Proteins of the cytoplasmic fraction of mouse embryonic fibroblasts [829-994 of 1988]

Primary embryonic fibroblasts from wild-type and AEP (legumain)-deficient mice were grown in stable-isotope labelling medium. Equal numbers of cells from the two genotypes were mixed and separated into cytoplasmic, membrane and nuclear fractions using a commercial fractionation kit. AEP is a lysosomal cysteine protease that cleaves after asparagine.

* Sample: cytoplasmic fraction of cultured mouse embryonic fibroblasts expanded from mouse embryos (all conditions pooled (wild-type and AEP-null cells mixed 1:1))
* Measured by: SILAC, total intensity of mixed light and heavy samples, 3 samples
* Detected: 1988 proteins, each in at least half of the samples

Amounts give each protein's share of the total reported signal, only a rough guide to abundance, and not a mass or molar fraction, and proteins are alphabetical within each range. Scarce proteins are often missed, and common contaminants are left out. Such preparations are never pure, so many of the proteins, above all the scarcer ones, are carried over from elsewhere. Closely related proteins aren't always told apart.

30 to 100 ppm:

| symbol | description | annotated in |
| --- | --- | --- |
| Acaca | Acetyl-CoA carboxylase 1 | cytoplasm and cytosol |
| Actr1b | Beta-centractin | cytoplasm and cytoskeleton |
| Acy1 | Aminoacylase-1 | cytoplasm |
| Ak2 | Adenylate kinase 2, mitochondrial | mitochondrion |
| Akr1e2 | 1,5-anhydro-D-fructose reductase | cytoplasm |
| Aldh16a1 | Aldehyde dehydrogenase family 16 member A1 |  |
| Ankfy1 | Rabankyrin-5 | cytoplasm and endosome membrane |
| Anp32e | Acidic leucine-rich nuclear phosphoprotein 32 family member E | cytoplasm and nucleus |
| Ap2a1 | AP-2 complex subunit alpha-1 | cell membrane and membrane |
| Ap2m1 | AP-2 complex subunit mu | cell membrane and membrane |
| Ap3b1 | AP-3 complex subunit beta-1 | cytoplasmic vesicle and clathrin-coated vesicle membrane |
| Arfip1 | Arfaptin-1 | Golgi |
| Arpin | Arpin | cell projection and lamellipodium |
| Camk1 | Calcium/calmodulin-dependent protein kinase type 1 | cytoplasm and nucleus |
| Camk2d | Calcium/calmodulin-dependent protein kinase type II subunit delta | cell membrane and sarcolemma |
| Cap2 | Adenylyl cyclase-associated protein 2 | cell membrane |
| Caprin1 | Caprin-1 | cytoplasm and cytoplasmic ribonucleoprotein granule |
| Carm1 | Histone-arginine methyltransferase CARM1 | nucleus and cytoplasm |
| Cdk4 | Cyclin-dependent kinase 4 | cytoplasm and nucleus |
| Cert1 | Ceramide transfer protein | cytoplasm and Golgi |
| Chm | Rab proteins geranylgeranyltransferase component A 1 | cytoplasm and cytosol |
| Chmp3 | Charged multivesicular body protein 3 | cytoplasm and cytosol |
| Chmp5 | Charged multivesicular body protein 5 | cytoplasm and cytosol |
| Clns1a | Methylosome subunit pICln | cytoplasm and cytosol |
| Cluh | Clustered mitochondria protein homolog | cytoplasm and cytoplasmic granule |
| Copz2 | Coatomer subunit zeta-2 | cytoplasm and cytosol |
| Coro1c | Coronin-1C | cell membrane and cell projection |
| Crabp2 | Cellular retinoic acid-binding protein 2 | cytoplasm and endoplasmic reticulum |
| Crkl | Crk-like protein |  |
| Csk | Tyrosine-protein kinase CSK | cytoplasm and cell membrane |
| Csnk2b | Casein kinase II subunit beta | nucleus |
| Ctbp1 | C-terminal-binding protein 1 | cytoplasm and nucleus |
| Cth | Cystathionine gamma-lyase | cytoplasm |
| Ctsa | Lysosomal protective protein | lysosome |
| Cyfip1 | Cytoplasmic FMR1-interacting protein 1 | cytoplasm and perinuclear region |
| Czib | CXXC motif containing zinc binding protein |  |
| Dbi | Acyl-CoA-binding protein | endoplasmic reticulum and Golgi |
| Dcps | m7GpppX diphosphatase | cytoplasm and nucleus |
| Dcxr | L-xylulose reductase | membrane and apical cell membrane |
| Ddx1 | ATP-dependent RNA helicase DDX1 | nucleus and cytoplasm |
| Diaph1 | Protein diaphanous homolog 1 | cell membrane and cell projection |
| Dnm2 | Dynamin-2 | cytoplasm and cytoskeleton |
| Drg1 | Developmentally-regulated GTP-binding protein 1 | nucleus and cytoplasm |
| Dsp | Desmoplakin | cell junction and desmosome |
| Dync1li1 | Cytoplasmic dynein 1 light intermediate chain 1 | cytoplasm and chromosome |
| Dynll1 | Dynein light chain 1, cytoplasmic | cytoplasm and cytoskeleton |
| Eftud2 | 116 kDa U5 small nuclear ribonucleoprotein component | nucleus |
| Ehd1 | EH domain-containing protein 1 | recycling endosome membrane and early endosome membrane |
| Ehd2 | EH domain-containing protein 2 | cell membrane and membrane |
| Eif1 | Eukaryotic translation initiation factor 1 | cytoplasm |
| Eif2b5 | Translation initiation factor eIF2B subunit epsilon | cytoplasm and cytosol |
| Eif4a2 | Eukaryotic initiation factor 4A-II |  |
| Eif4b | Eukaryotic translation initiation factor 4B |  |
| Elp1 | Elongator complex protein 1 | cytoplasm and nucleus |
| Epb41l2 | Band 4.1-like protein 2 | cytoplasm and cytoskeleton |
| Erp29 | Endoplasmic reticulum resident protein 29 | endoplasmic reticulum and melanosome |
| Fhl2 | Four and a half LIM domains protein 2 | cytoplasm and nucleus |
| Fhl3 | Four and a half LIM domains protein 3 | nucleus and cytoplasm |
| G3bp2 | Ras GTPase-activating protein-binding protein 2 | cytoplasm and stress granule |
| Get3 | ATPase GET3 | cytoplasm and endoplasmic reticulum |
| Gmds | GDP-mannose 4,6 dehydratase |  |
| Gmfb | Glia maturation factor beta |  |
| Gnb2 | Guanine nucleotide-binding protein G(I)/G(S)/G(T) subunit beta-2 | cytoplasm and perinuclear region |
| Gnl1 | Guanine nucleotide-binding protein-like 1 |  |
| Gns | N-acetylglucosamine-6-sulfatase | lysosome |
| Gorasp2 | Golgi reassembly-stacking protein 2 | Golgi and endoplasmic reticulum |
| Gpx4 | Phospholipid hydroperoxide glutathione peroxidase GPX4 | mitochondrion and cytoplasm |
| Grb10 | Growth factor receptor-bound protein 10 | cytoplasm |
| Guk1 | Guanylate kinase | photoreceptor inner segment and cytoplasm |
| Gyg1 | Glycogenin-1 | cytoplasm and nucleus |
| Hdhd2 | Haloacid dehalogenase-like hydrolase domain-containing protein 2 |  |
| Hnrnpf | Heterogeneous nuclear ribonucleoprotein F | nucleus and nucleoplasm |
| Hs1bp3 | HCLS1-binding protein 3 |  |
| Hspa4l | Heat shock 70 kDa protein 4L | cytoplasm and nucleus |
| Hspbp1 | Hsp70-binding protein 1 |  |
| Iah1 | Isoamyl acetate-hydrolyzing esterase 1 homolog |  |
| Igf2bp1 | Insulin-like growth factor 2 mRNA-binding protein 1 | nucleus and cytoplasm |
| Igf2bp3 | Insulin-like growth factor 2 mRNA-binding protein 3 | nucleus and cytoplasm |
| Inpp1 | Inositol polyphosphate 1-phosphatase |  |
| Isoc1 | Isochorismatase domain-containing protein 1 |  |
| Itga5 | Integrin alpha-5 | cell membrane and cell junction |
| Jup | Junction plakoglobin | cell junction and adherens junction |
| Kifbp | KIF-binding protein | cytoplasm and cytoskeleton |
| Klc1 | Kinesin light chain 1 | cell projection and growth cone |
| Lmod1 | Leiomodin-1 | cytoplasm and myofibril |
| Lztfl1 | Leucine zipper transcription factor-like protein 1 | cytoplasm |
| Map1a | Microtubule-associated protein 1A | cytoplasm and cytoskeleton |
| Map2k4 | Dual specificity mitogen-activated protein kinase kinase 4 | cytoplasm and nucleus |
| Mcm2 | DNA replication licensing factor MCM2 | nucleus and chromosome |
| Mcts1 | Malignant T-cell-amplified sequence 1 | cytoplasm |
| Mob1a/Mob1b | MOB kinase activator 1A |  |
| Naa25 | N-alpha-acetyltransferase 25, NatB auxiliary subunit | cytoplasm |
| Naa50 | N-alpha-acetyltransferase 50 | cytoplasm and nucleus |
| Naxd | ATP-dependent (S)-NAD(P)H-hydrate dehydratase | mitochondrion |
| Nhlrc2 | NHL repeat-containing protein 2 | cytoplasm and cytosol |
| Nisch | Nischarin | cell membrane and cytoplasm |
| Nploc4 | Nuclear protein localization protein 4 homolog | cytoplasm and cytosol |
| Nt5c3b | 7-methylguanosine phosphate-specific 5'-nucleotidase | cytoplasm |
| Nudcd1 | NudC domain-containing protein 1 | cytoplasm and nucleus |
| Nudcd2 | NudC domain-containing protein 2 | chromosome and centromere |
| Nudt2 | Bis(5'-nucleosyl)-tetraphosphatase [asymmetrical] |  |
| Nudt3 | Diphosphoinositol polyphosphate phosphohydrolase 1 | cytoplasm and nucleus |
| Nup93 | Nuclear pore complex protein Nup93 | nucleus and nuclear pore complex |
| Nutf2 | Nuclear transport factor 2 | cytoplasm and cytosol |
| Ogfr | Opioid growth factor receptor | cytoplasm and nucleus |
| P4ha1 | Prolyl 4-hydroxylase subunit alpha-1 | endoplasmic reticulum |
| Pbdc1 | Protein PBDC1 |  |
| Pdcd10 | Programmed cell death protein 10 | cytoplasm and Golgi |
| Pde12 | 2',5'-phosphodiesterase 12 | mitochondrion |
| Pfkm | ATP-dependent 6-phosphofructokinase, muscle type | cytoplasm and cell projection |
| Ppfibp1 | Liprin-beta-1 | cytoplasm and cell cortex |
| Ppm1a | Protein phosphatase 1A | nucleus and cytoplasm |
| Ppp2ca | Serine/threonine-protein phosphatase 2A catalytic subunit alpha isoform | cytoplasm and nucleus |
| Prkar2a | cAMP-dependent protein kinase type II-alpha regulatory subunit | cytoplasm and cell membrane |
| Ptgr2 | Prostaglandin reductase 2 | cytoplasm |
| QNG1 | Queuosine 5'-phosphate N-glycosylase/hydrolase |  |
| Rab6a/Rab6b | Ras-related protein Rab-6A | Golgi and cytoplasmic vesicle |
| Rbbp9 | Serine hydrolase RBBP9 |  |
| Rbm8a | RNA-binding protein 8A | nucleus and cytoplasm |
| Rbp1 | Retinol-binding protein 1 | cytoplasm and lipid droplet |
| Ripk3 | Receptor-interacting serine/threonine-protein kinase 3 | cytoplasm and cytosol |
| Rpl22l1 | Ribosomal protein eL22-like 1 |  |
| Rpl28 | Large ribosomal subunit protein eL28 | cytoplasm |
| Rpl32 | Large ribosomal subunit protein eL32 | cytoplasm |
| Rpl34 | Large ribosomal subunit protein eL34 | cytoplasm and cytosol |
| Rpl35 | Large ribosomal subunit protein uL29 | cytoplasm |
| Rpl35a | Large ribosomal subunit protein eL33 | cytoplasm |
| Rpl36 | Large ribosomal subunit protein eL36 | cytoplasm and cytosol |
| Rpl36a | Large ribosomal subunit protein eL42 | cytoplasm |
| Rplp1 | Large ribosomal subunit protein P1 |  |
| Rps21 | Small ribosomal subunit protein eS21 | cytoplasm and cytosol |
| Rps6ka3 | Ribosomal protein S6 kinase alpha-3 | nucleus and cytoplasm |
| RTRAF | RNA transcription, translation and transport factor protein | nucleus and cytoplasm |
| Sbds | Ribosome maturation protein SBDS | cytoplasm and nucleus |
| Sec23b | Protein transport protein Sec23B | cytoplasmic vesicle and copii-coated vesicle membrane |
| Sec24a | Protein transport protein Sec24A | cytoplasmic vesicle and copii-coated vesicle membrane |
| Shmt1 | Serine hydroxymethyltransferase, cytosolic | cytoplasm |
| Sms | Spermine synthase |  |
| Smyd5 | Protein-lysine N-trimethyltransferase SMYD5 | cytoplasm |
| Snrpd2 | Small nuclear ribonucleoprotein Sm D2 | cytoplasm and cytosol |
| Snx1 | Sorting nexin-1 | endosome membrane and Golgi |
| Snx3 | Sorting nexin-3 | early endosome and cytoplasmic vesicle |
| Snx7 | Sorting nexin-7 | early endosome membrane |
| Sqstm1 | Sequestosome-1 | cytoplasmic vesicle and autophagosome |
| Srp68 | Signal recognition particle subunit SRP68 | cytoplasm and nucleus |
| Srp72 | Signal recognition particle subunit SRP72 |  |
| Srsf2 | Serine/arginine-rich splicing factor 2 | nucleus and nucleoplasm |
| Sub1 | Activated RNA polymerase II transcriptional coactivator p15 | nucleus |
| Tbca | Tubulin-specific chaperone A | cytoplasm and cytoskeleton |
| Thumpd1 | THUMP domain-containing protein 1 |  |
| Tkfc | Triokinase/FMN cyclase |  |
| Tmsb4x | Thymosin beta-4 | cytoplasm and cytoskeleton |
| Tnpo3 | Transportin-3 | nucleus and cytoplasm |
| Tomm34 | Mitochondrial import receptor subunit TOM34 | cytoplasm and mitochondrion |
| Tsc22d2 | TSC22 domain family protein 2 |  |
| Tyms | Thymidylate synthase | nucleus and cytoplasm |
| Ubap2l | Ubiquitin-associated protein 2-like | nucleus and chromosome |
| Ube2i | SUMO-conjugating enzyme UBC9 | nucleus and cytoplasm |
| Ube2z | Ubiquitin-conjugating enzyme E2 Z | cytoplasm and nucleus |
| Ubxn1 | UBX domain-containing protein 1 | cytoplasm |
| Uchl3/Uchl4 | Ubiquitin carboxyl-terminal hydrolase isozyme L3 | cytoplasm |
| Urod | Uroporphyrinogen decarboxylase | cytoplasm and cytosol |
| Usp15 | Ubiquitin carboxyl-terminal hydrolase 15 | cytoplasm and nucleus |
| Vps4b | Vacuolar protein sorting-associated protein 4B | late endosome membrane |
| Wnk1 | Serine/threonine-protein kinase WNK1 | cytoplasm and nucleus |
| Xpo5 | Exportin-5 | nucleus and cytoplasm |